== HSDL2 Hydroxysteroid dehydrogenase-like protein 2 in Homo sapiens (entries 1 to 268 of 1075) ==

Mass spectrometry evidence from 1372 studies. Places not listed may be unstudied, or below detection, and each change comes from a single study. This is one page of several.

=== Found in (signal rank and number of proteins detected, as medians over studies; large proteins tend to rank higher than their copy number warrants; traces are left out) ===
right ventricle myocardium	no. 71 of 2600 (1 study)
right atrium	no. 190 of 5200 (2 studies, 150 to 230)
adrenal gland	no. 230 of 6300 (3 studies, 230 to 970)
adrenal medulla	no. 150 of 2400 (1 study)
retinal pigment epithelium	no. 260 of 7100 (1 study)
heart left ventricle	no. 190 of 3100 (5 studies, 150 to 220)
left atrium	no. 260 of 5300 (1 study)
left ventricle	no. 260 of 5000 (5 studies, 140 to 300)
type 1 skeletal muscle fibers	no. 160 of 1900 (1 study)
left ventricle myocardium	no. 200 of 2700 (3 studies, 69 to 680)
kidney tubulointerstitium	no. 310 of 6800 (1 study)
proximal tubular epithelial cells	no. 310 of 6400 (1 study)
hepatocytes	no. 240 of 3500 (7 studies, 190 to 380)
hepatocyte spheroids	no. 240 of 3200 (3 studies, 220 to 290)
kidney cortex	no. 320 of 4600 (2 studies, 300 to 340)
type 2 skeletal muscle fibers	no. 210 of 1900 (1 study)
granulosa cells	no. 310 of 4000 (4 studies, 220 to 880)
Huh7 cells (Homo sapiens with MERS coronavirus)	no. 420 of 6900 (1 study)
brown adipocytes	no. 300 of 3100 (1 study)
soleus muscle	no. 370 of 4700 (2 studies, 230 to 500)
induced hepatocytes	no. 410 of 5900 (1 study)
differentiated neurons	no. 310 of 3200 (1 study)
SGBS preadipocytes	no. 280 of 2600 (1 study)
LS1034 cells	no. 500 of 7900 (1 study)
GP2d cells	no. 440 of 6200 (1 study)
heart	no. 270 of 2400 (6 studies, 130 to 500)
jejunal enterocytes	no. 450 of 6200 (1 study)
interventricular septum	no. 430 of 5400 (1 study)
liver spheroids	no. 360 of 3700 (2 studies, 200 to 520)
hepatocyte-like cells	no. 340 of 3300 (1 study)
myocardium	no. 320 of 2800 (1 study)
RH36 cells	no. 400 of 4300 (1 study)
mammary epithelial and breast cancer cell lines	no. 400 of 4300 (1 study)
valve interstitial cells	no. 540 of 7600 (1 study)
liver	no. 440 of 4700 (21 studies, middle half 330 to 530)
fibroblasts (Homo sapiens with Human betaherpesvirus 5)	no. 530 of 6900 (1 study)
PEO1 cells	no. 550 of 6300 (1 study)
iPSC-derived cardioids	no. 480 of 4600 (1 study)
primary hepatocytes	no. 500 of 4900 (3 studies, 410 to 500)
Huh7 cells (Homo sapiens with SARS coronavirus)	no. 580 of 6500 (1 study)
kidney tubules	no. 510 of 5000 (1 study)
diffuse intrinsic pontine glioma cells	no. 420 of 3300 (1 study)
DKFZ-BT40 cells	no. 550 of 5600 (1 study)
skeletal muscle fibers	no. 340 of 2200 (7 studies, 280 to 810)
KYSE-270 cells	no. 670 of 8300 (1 study)
kidney	no. 390 of 2700 (10 studies, middle half 300 to 680)
skeletal muscle	no. 340 of 2100 (17 studies, middle half 280 to 500)
NCI-H660 cells	no. 730 of 9500 (1 study)
Caco-2 cells	no. 540 of 4900 (6 studies, 130 to 1200)
patient-derived tumoroids	no. 630 of 6600 (1 study)
thoracic aorta	no. 640 of 6800 (1 study)
iPSC-derived cardiomyocytes	no. 600 of 6000 (7 studies, 460 to 1600)
pericytes	no. 630 of 6500 (1 study)
N/TERT-1 keratinocytes	no. 650 of 6900 (1 study)
right atrial appendage	no. 490 of 3900 (1 study)
lymphoma cell lines	no. 750 of 9100 (1 study)
QH cells	no. 470 of 3500 (1 study)
DKFZ-BT66 cells	no. 600 of 5700 (1 study)
Caco-2 cells (Homo sapiens with Severe acute respiratory syndrome coronavirus 2)	no. 560 of 5100 (4 studies, 300 to 640)
muscle-tendon tissue	no. 440 of 3000 (1 study)
HepAD38 cells	no. 540 of 4400 (1 study)
differentiated neural progenitor cells	no. 630 of 5900 (1 study)
urothelial cells	no. 710 of 7500 (1 study)
HaCaT cells (Homo sapiens with Human alphaherpesvirus 1)	no. 620 of 5800 (1 study)
LS180 cells	no. 860 of 11000 (1 study)
Huh7 cells (Homo sapiens with Severe acute respiratory syndrome coronavirus 2)	no. 640 of 5900 (2 studies, 460 to 810)
SF188 cells	no. 440 of 2800 (1 study)
occipital artery	no. 550 of 4200 (1 study)
urothelial cells (Homo sapiens with BK polyomavirus)	no. 730 of 7500 (1 study)
colon goblet cells	no. 710 of 6800 (1 study)
renal proximal tubular epithelial cells	no. 750 of 7500 (1 study)
OV231 cells	no. 740 of 7200 (1 study)
intestinal epithelial cell monolayers	no. 640 of 5500 (1 study)
adipocytes	no. 540 of 3700 (2 studies, 360 to 710)
MDA-MB-231-LM2 cells	no. 660 of 5600 (1 study)
renal proximal tubular epithelial cells (Homo sapiens with BK polyomavirus)	no. 770 of 7500 (1 study)
MCF7 and T47D cells	no. 780 of 7400 (1 study)
iPSC-derived retinal pigment epithelium	no. 780 of 7600 (1 study)
THP-1 macrophages (Homo sapiens with Vaccinia virus)	no. 770 of 7200 (1 study)
BT-20 cells	no. 720 of 6000 (2 studies, 520 to 920)
endometrium	no. 580 of 4000 (1 study)
enteroids	no. 740 of 6300 (1 study)
OE19 cells	no. 530 of 3200 (1 study)
HEK293T cells (Homo sapiens with Severe acute respiratory syndrome coronavirus 2)	no. 680 of 5200 (1 study)
left atrial appendage	no. 450 of 2200 (1 study)
OECM-1 cells	no. 800 of 6700 (1 study)
Huh7 cells	no. 790 of 6500 (14 studies, middle half 680 to 1200)
bladder cancer cell lines	no. 690 of 4900 (1 study)
prostate	no. 680 of 4700 (2 studies, 590 to 770)
HBLAK cells	no. 490 of 2400 (1 study)
SCaBER cells	no. 730 of 5400 (1 study)
BJ fibroblasts	no. 500 of 2500 (1 study)
T47D cells	no. 650 of 4300 (8 studies, middle half 560 to 840)
PSN1 cells	no. 950 of 8900 (1 study)
SW1710 cells	no. 510 of 2500 (1 study)
1321N1 cells	no. 1100 of 11000 (1 study)
cultured breast cell line	no. 850 of 6900 (1 study)
SKOV3-IP1 cells	no. 820 of 6300 (1 study)
B cells	no. 690 of 4400 (2 studies, 520 to 850)
BT12 cells	no. 500 of 2400 (1 study)
glioblastoma stem cells	no. 560 of 2900 (2 studies)
ReN-derived astrocytes	no. 500 of 2300 (1 study)
LNCaP AI cells	no. 860 of 6700 (1 study)
SCC61 cells	no. 600 of 3300 (1 study)
SK-MEL-239 cells	no. 720 of 4700 (1 study)
low-grade serous ovarian cancer cells	no. 620 of 3400 (1 study)
gastric cancer cell lines	no. 920 of 7500 (1 study)
skin organoid epidermis	no. 900 of 7100 (1 study)
HFFF2 cells	no. 890 of 6700 (1 study)
VM-Cub-1 cells	no. 540 of 2400 (1 study)
stem cell-derived cardiomyocyte aggregates	no. 690 of 4000 (1 study)
NUGC-4 cells	no. 530 of 2300 (1 study)
iPSC-derived astrocytes	no. 920 of 6800 (4 studies, 280 to 1900)
cardiac organoids	no. 810 of 5200 (2 studies, 770 to 850)
iPSC-derived neuronal cells	no. 980 of 7600 (1 study)
bone marrow plasma cells	no. 790 of 4900 (2 studies, 420 to 1200)
podocytes	no. 580 of 2700 (2 studies, 540 to 630)
OCI-Ly1 cells	no. 1000 of 7900 (1 study)
transplanted colon organoids	no. 780 of 4700 (1 study)
MNT-1 cells	no. 870 of 5800 (2 studies, 530 to 1200)
urothelial tumoroids	no. 700 of 3800 (1 study)
astrocytes (Homo sapiens with Human immunodeficiency virus 1 with Severe acute respiratory syndrome coronavirus 2)	no. 850 of 5600 (1 study)
colorectal adenoma	no. 820 of 5200 (2 studies, 750 to 900)
HSMM-C3 cells	no. 740 of 4100 (1 study)
Purkinje cells	no. 670 of 3400 (1 study)
intestinal organoid monolayers (Homo sapiens with microbial community)	no. 930 of 6300 (1 study)
pancreatic cancer cells	no. 920 of 6300 (3 studies, 630 to 2000)
cancer cell lines	no. 970 of 6900 (2 studies, 820 to 1100)
Hep3B2.1-7 cells	no. 950 of 6600 (1 study)
frontal cortex	no. 690 of 3500 (6 studies, 550 to 1300)
HCC1937 cells	no. 750 of 4100 (1 study)
C3A cells	no. 690 of 3400 (1 study)
jejunal mucosa	no. 950 of 6400 (1 study)
mammary xenograft tumor (Homo sapiens with Mus musculus)	no. 1100 of 8100 (1 study)
SeAx cells	no. 700 of 3500 (1 study)
KM12L4a cells	no. 900 of 5600 (1 study)
HepaRG cells	no. 560 of 2200 (3 studies, 560 to 830)
HepG2 cells	no. 920 of 5800 (21 studies, middle half 700 to 1200)
synovial membrane	no. 1000 of 7000 (1 study)
iPSC-derived neural cells	no. 1100 of 8300 (1 study)
liver metastasis	no. 1000 of 7000 (1 study)
pericytes (Homo sapiens with Human immunodeficiency virus 1 with Severe acute respiratory syndrome coronavirus 2)	no. 980 of 6500 (1 study)
temporal artery	no. 790 of 4200 (1 study)
pericytes (Homo sapiens with Severe acute respiratory syndrome coronavirus 2)	no. 990 of 6500 (1 study)
KM12C cells	no. 1000 of 6800 (1 study)
JJN-3 cells	no. 1100 of 8400 (1 study)
SNU-423 cells	no. 1000 of 6600 (1 study)
olfactory bulb	no. 690 of 3000 (2 studies, 640 to 730)
visceral adipose tissue	no. 590 of 2300 (3 studies, 520 to 890)
liver microtissues	no. 450 of 1300 (1 study)
acute myeloid leukemia cells	no. 820 of 4300 (1 study)
ileum	no. 750 of 3500 (1 study)
astrocytes (Homo sapiens with Severe acute respiratory syndrome coronavirus 2)	no. 940 of 5600 (1 study)
QBI-293 cells	no. 1000 of 7000 (1 study)
urothelial tumor cells	no. 770 of 3700 (1 study)
VL-17A cells	no. 1000 of 6100 (1 study)
kidney organoids	no. 790 of 3800 (2 studies, 520 to 1100)
Hs 578T cells	no. 980 of 5800 (1 study)
ovarian clear cell carcinoma cells	no. 1000 of 6100 (1 study)
LX-2 cells	no. 1100 of 7300 (2 studies, 880 to 1300)
Calu-3 cells	no. 1100 of 7400 (2 studies, 760 to 1500)
mobilized peripheral blood CD34+ cells	no. 1200 of 8300 (1 study)
bronchoalveolar lavage fluid	no. 880 of 4600 (1 study)
medulla oblongata	no. 700 of 2900 (1 study)
colon mucosa	no. 800 of 3700 (4 studies, 780 to 820)
low-grade serous ovarian carcinoma cell lines	no. 970 of 5500 (1 study)
143B cells	no. 880 of 4500 (1 study)
KM12 cells	no. 980 of 5500 (2 studies, 530 to 1400)
HT-29 cells	no. 1100 of 7100 (6 studies, 720 to 2200)
tumor pericytes	no. 990 of 5600 (1 study)
small airway	no. 680 of 2600 (1 study)
A549-hACE2 cells (Homo sapiens with Severe acute respiratory syndrome coronavirus 2)	no. 1100 of 6700 (1 study)
A549-hACE2 cells	no. 1100 of 6700 (1 study)
breast	no. 1000 of 5900 (3 studies, 620 to 1300)
cancer-associated fibroblasts	no. 1100 of 6700 (2 studies, 960 to 1200)
HFFF-TERT fibroblasts	no. 1100 of 6900 (2 studies)
pancreatic neuroendocrine neoplasm	no. 1100 of 7000 (1 study)
RKO cells	no. 1000 of 5600 (8 studies, middle half 910 to 1300)
cervical squamous cell carcinoma cells	no. 1100 of 6300 (1 study)
cortical organoids	no. 940 of 4900 (4 studies, 790 to 1600)
HFFF-TERT fibroblasts (Homo sapiens with Vaccinia virus)	no. 1100 of 6900 (2 studies, 1100 to 1200)
LNCaP cells	no. 960 of 5000 (8 studies, middle half 740 to 1200)
intrahepatic cholangiocarcinoma cell lines	no. 700 of 2700 (1 study)
exocrine pancreas parenchyma	no. 670 of 2500 (1 study)
VCaP cells	no. 1100 of 6300 (2 studies, 1000 to 1100)
HCCLM3 cells	no. 1000 of 5800 (1 study)
colorectal cancer organoids	no. 930 of 4600 (4 studies, 460 to 1300)
MDA-MB-435 cells	no. 620 of 2000 (1 study)
hepatic progenitor cells	no. 800 of 3400 (1 study)
subcutaneous adipose tissue	no. 760 of 3100 (4 studies, 620 to 1000)
cytotrophoblast progenitor cells	no. 740 of 2900 (1 study)
dorsolateral prefrontal cortex	no. 730 of 2800 (1 study)
HaCaT cells	no. 860 of 3900 (7 studies, 560 to 1600)
cerebral cortex	no. 1000 of 5500 (5 studies, 740 to 2000)
placenta	no. 550 of 1600 (1 study)
UMRC-2 cells	no. 680 of 2400 (1 study)
SK-OV-3 cells	no. 920 of 4400 (4 studies, 670 to 1100)
small intestine epithelium	no. 410 of 890 (1 study)
tumor	no. 1100 of 6200 (1 study)
iPSC-derived cardiac cells	no. 1100 of 6800 (1 study)
CD4+ CAR-T cells	no. 990 of 5100 (1 study)
SaOS-2 cells	no. 1000 of 5400 (2 studies, 740 to 1300)
premotor cortex	no. 850 of 3700 (1 study)
Ishikawa cells	no. 1000 of 5400 (2 studies, 660 to 1400)
SiHa cells (Homo sapiens with Human papillomavirus type 16)	no. 880 of 3900 (1 study)
RC-K8 cells	no. 1200 of 7800 (1 study)
Huh1 cells	no. 1100 of 5900 (2 studies, 950 to 1200)
peripheral blood leukemia cells	no. 1100 of 5600 (3 studies, 1000 to 1300)
K029A cells	no. 1100 of 6600 (1 study)
D283 Med cells	no. 1400 of 9600 (1 study)
nasal mucosa	no. 890 of 4000 (1 study)
PNT1A cells	no. 1000 of 5300 (1 study)
mature monocyte-derived dendritic cells	no. 880 of 3800 (1 study)
LS174T cells	no. 980 of 4700 (2 studies, 860 to 1100)
A549 cells (Homo sapiens with Human adenovirus C serotype 5)	no. 1100 of 5600 (1 study)
SK-BR-3 cells	no. 1100 of 5600 (3 studies, 750 to 2100)
Calu-3 cells (Homo sapiens with Severe acute respiratory syndrome coronavirus 2)	no. 1200 of 7400 (4 studies, 910 to 1500)
GSC456 glioblastoma stem cells	no. 1200 of 7000 (1 study)
H4 neuroglioma cells	no. 850 of 3500 (1 study)
Ewing sarcoma xenograft tumors (Homo sapiens with Mus musculus)	no. 1100 of 5600 (1 study)
cardiac microtissue	no. 840 of 3300 (1 study)
lymphoblastoid cells	no. 880 of 3600 (2 studies, 810 to 940)
fibroblasts (Homo sapiens with Murine respirovirus)	no. 1300 of 7300 (1 study)
Tig120 fibroblasts	no. 860 of 3500 (1 study)
SQ20B cells	no. 830 of 3200 (1 study)
pancreatic islets	no. 1000 of 4700 (3 studies, 740 to 1100)
leukemic stem/progenitor cells	no. 1300 of 7800 (1 study)
brainstem	no. 930 of 4000 (1 study)
RPMI-8226 cells	no. 1000 of 4900 (3 studies, 980 to 1700)
honeycomb cyst airway	no. 880 of 3500 (1 study)
fibroblasts	no. 1100 of 5700 (6 studies, 640 to 2500)
urinary bladder	no. 1000 of 4600 (1 study)
mature monocyte-derived dendritic cells (Homo sapiens with human herpesvirus 1)	no. 910 of 3800 (1 study)
KM12SM cells	no. 1200 of 6700 (1 study)
pancreas	no. 1000 of 4500 (5 studies, 680 to 1100)
OKF6/TERT1 cells	no. 960 of 4100 (1 study)
iPSC-derived microglia	no. 1000 of 4800 (4 studies, 650 to 1600)
C-28/I2 cells	no. 930 of 3800 (1 study)
skin tumor	no. 1200 of 6500 (1 study)
temporal lobe	no. 920 of 3800 (1 study)
Merkel cell carcinoma xenograft tumor (Homo sapiens with Mus musculus)	no. 1600 of 11000 (1 study)
peripheral blood AML blasts	no. 1100 of 5500 (1 study)
RD cells	no. 1300 of 7700 (2 studies, 890 to 1800)
BxPC-3 cells	no. 880 of 3300 (3 studies, 870 to 1200)
BT-549 cells	no. 1200 of 5900 (4 studies, 470 to 2400)
HFFF2 cells (Homo sapiens with Human betaherpesvirus 5)	no. 1300 of 6800 (1 study)
SU.86.86 cells	no. 1400 of 7900 (1 study)
fibroblasts (Homo sapiens with human cytomegalovirus)	no. 1300 of 6600 (1 study)
A549 cells (Homo sapiens with Influenza A virus)	no. 1300 of 7100 (4 studies, 780 to 1700)
HFFF-TERT fibroblasts (Homo sapiens with Human betaherpesvirus 5)	no. 1300 of 7000 (2 studies, 1100 to 1500)
iPSC-derived astrocytes (Homo sapiens with JC polyomavirus)	no. 1400 of 7600 (1 study)
CaOV3 cells	no. 1100 of 5000 (1 study)
prostate cancer cells	no. 1000 of 4500 (4 studies, 880 to 1600)
hepatic stellate cells	no. 1300 of 6400 (1 study)
gastric tumor tissue	no. 600 of 1500 (1 study)
skin fibroblasts	no. 1000 of 4100 (9 studies, middle half 760 to 1900)
skin-derived mast cells	no. 1000 of 4100 (1 study)
CD34+ hematopoietic stem/progenitor cells	no. 1300 of 7000 (1 study)
A-498 cells	no. 1200 of 5300 (2 studies, 810 to 1500)
epidermis of skin equivalent	no. 960 of 3700 (1 study)
substantia nigra	no. 900 of 3200 (4 studies, 430 to 970)
synovial fibroblasts	no. 1200 of 6000 (1 study)
glioblastoma primary cells	no. 900 of 3200 (1 study)
NB1 cells	no. 1500 of 8300 (2 studies, 1100 to 1800)
colon	no. 1100 of 4300 (8 studies, middle half 740 to 1200)
cultured cancer cells	no. 1500 of 8300 (1 study)
SK-N-SH cells (Homo sapiens with Severe acute respiratory syndrome coronavirus 2)	no. 1100 of 4600 (1 study)
parietal cortex	no. 980 of 3700 (1 study)